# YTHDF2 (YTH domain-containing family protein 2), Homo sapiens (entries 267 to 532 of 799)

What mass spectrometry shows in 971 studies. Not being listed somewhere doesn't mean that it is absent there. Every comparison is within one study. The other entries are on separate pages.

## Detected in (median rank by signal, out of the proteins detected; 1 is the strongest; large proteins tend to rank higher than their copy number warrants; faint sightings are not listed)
SW1463 cells	rank 2400 of 8600 (1 study)
acute myeloid leukemia cells	rank 1700 of 4300 (1 study)
UM-UC-3 cells	rank 1700 of 4100 (2 studies, 920 to 2400)
nasal epithelium ALI culture (Homo sapiens with Severe acute respiratory syndrome coronavirus 2)	rank 1700 of 4300 (1 study)
induced regulatory T cells	rank 1500 of 3500 (1 study)
1411H cells	rank 1200 of 2100 (1 study)
NB1 cells	rank 2400 of 8300 (2 studies, 2200 to 2500)
testis	rank 2000 of 5700 (1 study)
KYSE-270 cells	rank 2400 of 8300 (1 study)
MUTZ-3 cells	rank 1700 of 4200 (1 study)
kidney organoids	rank 1600 of 3800 (2 studies, 1200 to 2100)
U251 cells	rank 1900 of 5400 (3 studies, 1400 to 2700)
neuroepithelial stem cells	rank 1500 of 3200 (1 study)
CD4+ CAR-T cells	rank 1900 of 5100 (1 study)
MelJuSo cells	rank 1900 of 5000 (2 studies, 1700 to 2000)
H4 neuroglioma cells	rank 1500 of 3500 (1 study)
A673 cells	rank 2000 of 5900 (2 studies, 1800 to 2200)
HaCaT cells	rank 2000 of 5800 (5 studies, 640 to 2500)
Panc 10.05 cells	rank 2000 of 5500 (1 study)
LNCaP-abl cells	rank 1100 of 1900 (1 study)
HK-2 cells	rank 1800 of 4600 (2 studies, 1100 to 2500)
NCI-H660 cells	rank 2600 of 9500 (1 study)
ACH-3P cells	rank 1400 of 2600 (1 study)
iPSC-derived myoblasts	rank 2000 of 5700 (1 study)
prostate tumor xenograft	rank 1000 of 1500 (1 study)
iPSC-derived retinal pigment epithelium	rank 2300 of 7600 (1 study)
LM2 cells	rank 2300 of 7400 (1 study)
DKFZ-BT66 cells	rank 2000 of 5700 (1 study)
HPAC cells	rank 1800 of 4300 (2 studies, 1400 to 2100)
prostate cancer cells	rank 2300 of 7100 (3 studies, 640 to 3600)
LS1034 cells	rank 2400 of 7900 (1 study)
MM.1S cells	rank 2000 of 5600 (8 studies, middle half 1400 to 2400)
Huh7 cells	rank 2300 of 7300 (10 studies, middle half 1700 to 2500)
iPSC-derived cardiomyocytes	rank 2100 of 6000 (5 studies, 1800 to 3200)
RPTEC/TERT1 cells	rank 1600 of 3300 (2 studies, 1100 to 2100)
retinal pigment epithelium	rank 2300 of 7100 (1 study)
HT-1080 cells	rank 2000 of 5000 (5 studies, 1200 to 2900)
liver endothelial cells	rank 2500 of 8400 (1 study)
iPSC-derived neuronal cells	rank 2400 of 7600 (1 study)
A431/CCKBR cells	rank 1600 of 3500 (1 study)
kidney endothelial cells	rank 2500 of 8500 (1 study)
granulosa cells	rank 2000 of 5200 (2 studies, 1500 to 2400)
ChiPS4 cells	rank 1700 of 3900 (1 study)
SK-BR-3 cells	rank 2100 of 5600 (3 studies, 740 to 3400)
brain microvascular endothelial cells	rank 1900 of 4900 (5 studies, 1900 to 2400)
glioblastoma stem cells	rank 1600 of 3400 (1 study)
Ewing sarcoma xenograft tumors (Homo sapiens with Mus musculus)	rank 2100 of 5600 (1 study)
U-87 MG cells	rank 2400 of 7400 (3 studies, 1900 to 2700)
HUVEC	rank 2300 of 6500 (5 studies, 1500 to 3000)
glioma stem cells	rank 2400 of 7000 (3 studies, 1400 to 2500)
cancer cell lines	rank 2400 of 6900 (2 studies, 1500 to 3200)
blood outgrowth endothelial cells	rank 2600 of 8300 (1 study)
GAMG cells	rank 2400 of 7000 (2 studies, 2300 to 2400)
peripheral blood leukocytes	rank 1800 of 4100 (1 study)
A-498 cells	rank 2100 of 5300 (2 studies, 1600 to 2600)
myoblasts	rank 1600 of 3400 (1 study)
cerebral organoids	rank 2200 of 6100 (7 studies, 1200 to 2800)
KURAMOCHI cells	rank 2000 of 5100 (1 study)
HFF-1 cells (Homo sapiens with Human betaherpesvirus 5)	rank 2000 of 5100 (1 study)
germinal vesicle oocytes	rank 2200 of 6000 (1 study)
hESC-derived organoids	rank 2400 of 7200 (1 study)
THP-1 cells (Homo sapiens with Semliki Forest virus)	rank 2000 of 4900 (1 study)
enteroids	rank 2300 of 6300 (1 study)
H1944 cells	rank 1500 of 2700 (1 study)
cholangiocytes	rank 2500 of 7500 (1 study)
SK-N-SH cells (Homo sapiens with Japanese encephalitis virus)	rank 1600 of 3200 (1 study)
cardiac endothelial cells	rank 2600 of 8400 (1 study)
ML-2 cells	rank 2200 of 5800 (1 study)
H1299 cells	rank 2500 of 7300 (3 studies, 2300 to 2600)
HFFF-TERT fibroblasts (Homo sapiens with human cytomegalovirus)	rank 2500 of 7300 (1 study)
2102Ep cells	rank 1600 of 3200 (1 study)
lung endothelial cells	rank 2700 of 8500 (1 study)
SiHa cells (Homo sapiens with Human papillomavirus type 16)	rank 1800 of 3900 (1 study)
MCF10A cells	rank 2200 of 5600 (9 studies, middle half 1500 to 3000)
MRC-5 cells	rank 2000 of 4700 (2 studies, 850 to 3200)
HPNE cells	rank 2100 of 4900 (1 study)
SK-N-SH cells (Homo sapiens with West Nile virus)	rank 1700 of 3200 (1 study)
NB4 cells	rank 2100 of 4900 (2 studies, 1600 to 2500)
2-cell embryo	rank 2300 of 6100 (1 study)
myoblasts (Homo sapiens with Zika virus)	rank 1700 of 3300 (1 study)
patient-derived tumoroids	rank 2400 of 6600 (1 study)
A549 cells (Homo sapiens with Severe acute respiratory syndrome coronavirus 2)	rank 1800 of 3600 (3 studies, 1600 to 4100)
skin tumor	rank 2400 of 6500 (1 study)
WPMY-1 cells	rank 1600 of 3100 (1 study)
Huh1 cells	rank 2300 of 5900 (2 studies, 2200 to 2300)
mesenchymal stem cells	rank 2400 of 6900 (2 studies, 1300 to 3600)
U2OS cells	rank 2100 of 5200 (18 studies, middle half 1400 to 2400)
iPSC-derived cortical neurons	rank 2200 of 5500 (2 studies, 2000 to 2300)
umbilical vein endothelial cells	rank 2200 of 5400 (5 studies, 910 to 2700)
SU.86.86 cells	rank 2600 of 7900 (1 study)
limbal epithelial stem cells	rank 1900 of 4100 (1 study)
ventricular zone	rank 1500 of 2600 (1 study)
H1975 cells	rank 1600 of 3000 (1 study)
colon organoids	rank 2600 of 7500 (1 study)
CD8+ T cells	rank 1600 of 2800 (2 studies, 1400 to 1800)
THP-1 macrophages	rank 2200 of 5500 (7 studies, 840 to 2700)
T24 cells	rank 2300 of 5700 (3 studies, 920 to 3100)
CD8+ CAR-T cells	rank 2400 of 6400 (1 study)
Caki-2 cells	rank 1700 of 3300 (1 study)
HepG2 cells	rank 2500 of 6700 (17 studies, middle half 2300 to 2800)
colorectal adenoma	rank 2200 of 5200 (2 studies, 2000 to 2400)
EGI-1 cells	rank 2300 of 5800 (1 study)
THP-1 cells (Homo sapiens with Mycobacterium marinum)	rank 1700 of 3100 (1 study)
aortic endothelial cells	rank 2400 of 6100 (2 studies, 2200 to 2500)
WM-266-4 cells	rank 1500 of 2500 (1 study)
HFF-1 cells	rank 2100 of 4700 (4 studies, 1800 to 2800)
HMEC-1 cells	rank 1800 of 3300 (1 study)
Huh7 cells (Homo sapiens with MERS coronavirus)	rank 2500 of 6900 (1 study)
jejunal enteroids	rank 2500 of 6700 (1 study)
CFPAC-1 cells	rank 1500 of 2300 (1 study)
EA.hy926 cells	rank 2700 of 7900 (2 studies, 2600 to 2800)
breast tumor	rank 2100 of 4900 (3 studies, 2000 to 3200)
SK-N-SH cells	rank 1800 of 3300 (1 study)
blastocyst	rank 2300 of 5800 (1 study)
Calu-3 cells	rank 2700 of 7400 (2 studies, 2500 to 2800)
dental pulp stem cells	rank 2100 of 4400 (1 study)
MKL-1 cells (Homo sapiens with Merkel cell polyomavirus)	rank 1900 of 3900 (1 study)
thymus	rank 1700 of 3100 (1 study)
KGN cells	rank 2000 of 4100 (3 studies, 2000 to 2500)
spleen	rank 1800 of 3200 (1 study)
AGS cells	rank 2500 of 6400 (2 studies, 2000 to 3000)
WI-38 cells	rank 1600 of 2500 (1 study)
MCF-7 cells	rank 2400 of 5900 (23 studies, middle half 1800 to 2800)
diffuse intrinsic pontine glioma cells	rank 1600 of 2600 (1 study)
CD4+ T cells	rank 2300 of 5200 (4 studies, 1200 to 3100)
ARPE-19 cells	rank 2500 of 6600 (2 studies, 2100 to 3000)
breast cell lines	rank 1500 of 2300 (1 study)
skin organoid epidermis	rank 2600 of 7100 (1 study)
mammary epithelial and breast cancer cell lines	rank 2100 of 4300 (1 study)
RERF-LC-KJ cells	rank 1800 of 3300 (1 study)
honeycomb cyst airway	rank 1900 of 3500 (1 study)
metastatic pancreatic ductal adenocarcinoma tumor	rank 2600 of 7000 (1 study)
kidney	rank 2500 of 6400 (1 study)
lung	rank 3000 of 8800 (3 studies, 920 to 3900)
A549 cells (Homo sapiens with Influenza A virus)	rank 2700 of 7100 (4 studies, 1800 to 3300)
LN-229 cells	rank 1700 of 2900 (1 study)
patient-derived glioblastoma cells	rank 2000 of 4100 (1 study)
pericytes (Homo sapiens with Human immunodeficiency virus 1 with Severe acute respiratory syndrome coronavirus 2)	rank 2600 of 6500 (1 study)
RCC4 cells	rank 2500 of 6300 (1 study)
PSN1 cells	rank 3000 of 8900 (1 study)
pericytes	rank 2600 of 6500 (1 study)
MEG-01 cells	rank 2800 of 7300 (2 studies, 2100 to 3400)
LM3 cells	rank 2300 of 5300 (1 study)
CHME3 cells	rank 2000 of 3800 (1 study)
iPSC-derived neural cells	rank 3000 of 8300 (1 study)
PC-3 and PC-3M cells	rank 1700 of 2600 (1 study)
HSMM-C3 cells	rank 2100 of 4100 (1 study)
tumor	rank 2600 of 6200 (1 study)
A549 cells	rank 2600 of 6300 (25 studies, middle half 2000 to 3000)
naive T cells	rank 2400 of 5400 (1 study)
cardiac organoids	rank 2400 of 5100 (2 studies, 2200 to 2500)
SK-N-SH cells (Homo sapiens with Severe acute respiratory syndrome coronavirus 2)	rank 2200 of 4600 (1 study)
microglia	rank 2800 of 7200 (1 study)
iPSC-derived midbrain progenitor cells	rank 2700 of 6700 (1 study)
skin	rank 2400 of 5200 (1 study)
HPAF-II cells	rank 2100 of 3800 (2 studies, 1500 to 2600)
NCI-H838 cells	rank 1900 of 3100 (1 study)
amniotic fluid cells	rank 1700 of 2700 (1 study)
bone marrow mesenchymal stromal cells	rank 2500 of 5800 (1 study)
MFM223 and MDA-MB-231 cells	rank 2800 of 6900 (1 study)
pericytes (Homo sapiens with Severe acute respiratory syndrome coronavirus 2)	rank 2700 of 6500 (1 study)
H226 cells	rank 1900 of 3100 (1 study)
melanoma	rank 2900 of 7300 (3 studies, 2800 to 4200)
NIH:OVCAR-3 cells	rank 2400 of 4900 (1 study)
RH36 cells	rank 2200 of 4300 (1 study)
A549-ACE2 cells (Homo sapiens with Severe acute respiratory syndrome-related coronavirus)	rank 2500 of 5700 (1 study)
SK-HEP-1 cells	rank 2000 of 3600 (1 study)
meibomian gland carcinoma cells	rank 2100 of 3800 (1 study)
451Lu cells	rank 2100 of 4000 (1 study)
midbrain organoids	rank 2200 of 4400 (2 studies, 1200 to 3300)
hepatocytes	rank 2400 of 5100 (1 study)
low-grade serous ovarian carcinoma cell lines	rank 2500 of 5500 (1 study)
urothelial cells	rank 2900 of 7500 (1 study)
MCF7 and T47D cells	rank 2900 of 7400 (1 study)
A549-ACE2 cells (Homo sapiens with Severe acute respiratory syndrome coronavirus 2)	rank 2600 of 5700 (3 studies, 840 to 3200)
monocyte-derived macrophages	rank 2600 of 5700 (6 studies, 2000 to 3700)
bone marrow mesenchymal stem cells	rank 2500 of 5500 (2 studies, 2300 to 2800)
fibroblasts (Homo sapiens with Human betaherpesvirus 5)	rank 2800 of 6900 (1 study)
BT-474 cells	rank 2700 of 6100 (3 studies, 2400 to 3300)
T47D cells	rank 2600 of 5600 (5 studies, 2000 to 3600)
internal thoracic artery endothelial cells	rank 1900 of 3000 (1 study)
SW480 and SW620 cells	rank 2100 of 3700 (1 study)
bone marrow mesenchymal progenitor cells	rank 2000 of 3500 (1 study)
lung adenocarcinoma cells	rank 2900 of 7100 (2 studies, 1900 to 3900)
H4 cells	rank 2500 of 5100 (1 study)
memory T cells	rank 2600 of 5500 (1 study)
MNT-1 cells	rank 2600 of 5800 (2 studies, 1500 to 3800)
Calu-3 cells (Homo sapiens with Severe acute respiratory syndrome coronavirus 2)	rank 3000 of 7400 (3 studies, 2400 to 3200)
WaGa cells (Homo sapiens with Merkel cell polyomavirus)	rank 2300 of 4200 (1 study)
stratum corneum	rank 2100 of 3500 (1 study)
A549-ACE2 cells	rank 2600 of 5700 (3 studies, 790 to 3000)
Capan-2 cells	rank 2100 of 3700 (2 studies, 1500 to 2800)
A549-hACE2 cells	rank 2900 of 6700 (1 study)
SCC61 cells	rank 2000 of 3300 (1 study)
ovarian tumor	rank 3000 of 7300 (3 studies, 2100 to 5000)
articular chondrocytes	rank 3000 of 7200 (1 study)
colorectal tumor	rank 2900 of 7000 (2 studies, 2700 to 3200)
colon mucosa	rank 2300 of 4200 (1 study)
epithelial cells	rank 1900 of 2900 (1 study)
tonsil	rank 2500 of 5000 (1 study)
endothelial colony forming cells	rank 3200 of 8300 (1 study)
iPSC-derived podocytes	rank 2100 of 3400 (1 study)
osteoblasts	rank 3000 of 7100 (1 study)
lung microvascular endothelial cells	rank 2400 of 4600 (1 study)
BT-20 cells	rank 2700 of 6000 (2 studies, 2500 to 3000)
aortic smooth muscle cells	rank 2600 of 5300 (1 study)
iPSC-derived cardiac cells	rank 2900 of 6800 (1 study)
HGEK-16 gingival keratinocytes	rank 2000 of 3100 (1 study)
AMO-1 cells	rank 2600 of 5300 (1 study)
urothelial tumoroids	rank 2200 of 3800 (1 study)
tumor pericytes	rank 2700 of 5600 (1 study)
urothelial cells (Homo sapiens with BK polyomavirus)	rank 3100 of 7500 (1 study)
mammary xenograft tumor (Homo sapiens with Mus musculus)	rank 3200 of 8100 (1 study)
A549-hACE2 cells (Homo sapiens with Severe acute respiratory syndrome coronavirus 2)	rank 2900 of 6700 (1 study)
coronary artery endothelial cells	rank 2200 of 3900 (2 studies, 1900 to 2600)
HGEK-16 gingival keratinocytes (Homo sapiens with Aggregatibacter aphrophilus with Aggregatibacter actinomycetemcomitans)	rank 2100 of 3300 (1 study)
endothelial cells	rank 2400 of 4300 (1 study)
pancreatic islets	rank 2500 of 4700 (3 studies, 2100 to 4600)
iPSC-derived cardiomyocyte differentiation culture	rank 2400 of 4400 (1 study)
JSQ-3 cells	rank 2100 of 3300 (1 study)
adipose-derived stem cells	rank 2000 of 3100 (1 study)
HFFF-TERT fibroblasts	rank 3000 of 6900 (2 studies, 2500 to 3600)
AC16 cells (Homo sapiens with Severe acute respiratory syndrome coronavirus 2)	rank 2400 of 4400 (1 study)
N/TERT-1 keratinocytes	rank 3000 of 6900 (1 study)
KBM-7 cells	rank 3200 of 7500 (1 study)
T cells	rank 2400 of 4400 (5 studies, 1100 to 3000)
iPSC-derived cardioids	rank 2500 of 4600 (1 study)
astrocytes	rank 2800 of 5600 (1 study)
differentiated neurons	rank 2100 of 3200 (1 study)
Huh7 cells (Homo sapiens with SARS coronavirus)	rank 3000 of 6500 (1 study)
UPMM3 cells	rank 2100 of 3200 (1 study)
CaOV3 cells	rank 2700 of 5000 (1 study)
NCI-H1568 cells	rank 3200 of 7200 (1 study)
A549 cells (Homo sapiens with Influenza B virus)	rank 2800 of 5300 (1 study)
HFFF-TERT fibroblasts (Homo sapiens with Vaccinia virus)	rank 3200 of 6900 (2 studies, 2500 to 3800)
renal proximal tubular epithelial cells	rank 3300 of 7500 (1 study)
brainstem organoids	rank 2100 of 3000 (1 study)
HK-2 cells (Homo sapiens with Severe acute respiratory syndrome coronavirus 2)	rank 2500 of 4300 (1 study)
THP-1 macrophages (Homo sapiens with Vaccinia virus)	rank 3200 of 7200 (1 study)
hippocampal graft (Homo sapiens with Mus musculus)	rank 3300 of 7600 (1 study)
astrocytes (Homo sapiens with Human immunodeficiency virus 1 with Severe acute respiratory syndrome coronavirus 2)	rank 2900 of 5600 (1 study)
renal proximal tubular epithelial cells (Homo sapiens with BK polyomavirus)	rank 3300 of 7500 (1 study)
glioblastoma primary cells	rank 2200 of 3200 (1 study)
HFFF2 cells	rank 3100 of 6700 (1 study)
dermal lymphatic endothelial cells	rank 2600 of 4600 (1 study)
SCC-25 cells	rank 2200 of 3300 (1 study)
OMM2.3 cells	rank 2200 of 3300 (1 study)
iPSC-derived midbrain dopaminergic neurons	rank 3200 of 6800 (2 studies, 2700 to 3800)
SQ20B cells	rank 2200 of 3200 (1 study)
medulloblastoma	rank 3400 of 7700 (2 studies, 3300 to 3600)
MDA-MB-468 cells	rank 3100 of 6200 (4 studies, 1500 to 3800)
MDA-MB-415 cells	rank 2500 of 4000 (1 study)
HGEK-16 gingival keratinocytes (Homo sapiens with Aggregatibacter aphrophilus)	rank 2300 of 3300 (1 study)
bone marrow stromal stem cells	rank 2400 of 3700 (1 study)
fibroblasts (Homo sapiens with Murine respirovirus)	rank 3400 of 7300 (1 study)
Caco-2 cells (Homo sapiens with Severe acute respiratory syndrome coronavirus 2)	rank 3400 of 7400 (1 study)
colon	rank 2600 of 4400 (3 studies, 1700 to 3100)
EBC-1 cells	rank 3400 of 7100 (1 study)
organotypic epidermis	rank 3300 of 6700 (1 study)
AML cells	rank 3100 of 5800 (4 studies, 1300 to 3400)
peripheral blood mononuclear cells	rank 3200 of 6300 (3 studies, 2900 to 4000)
MRC-5 cells (Homo sapiens with Simian adenovirus Y25 with Severe acute respiratory syndrome coronavirus 2)	rank 3100 of 5900 (1 study)
astrocytes (Homo sapiens with Severe acute respiratory syndrome coronavirus 2)	rank 3000 of 5600 (1 study)
HLE-B3 cells	rank 2700 of 4600 (1 study)
trophoblast stem cells	rank 2900 of 5200 (2 studies, 1900 to 4000)
synovial fibroblasts	rank 3100 of 6000 (1 study)